Macaca fascicularis G6PD (Glucose-6-phosphate 1-dehydrogenase)

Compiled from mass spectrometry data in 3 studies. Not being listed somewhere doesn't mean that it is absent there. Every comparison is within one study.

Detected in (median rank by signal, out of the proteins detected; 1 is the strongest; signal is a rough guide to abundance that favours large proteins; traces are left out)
spinal cord	no. 770 of 5200 (1 study)
cerebral cortex	no. 1500 of 5300 (1 study)
liver	no. 2500 of 4300 (1 study)

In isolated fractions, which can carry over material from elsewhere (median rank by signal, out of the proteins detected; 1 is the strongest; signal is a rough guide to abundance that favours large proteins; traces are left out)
cerebral cortex, synaptosomes	no. 1900 of 7900 (1 study)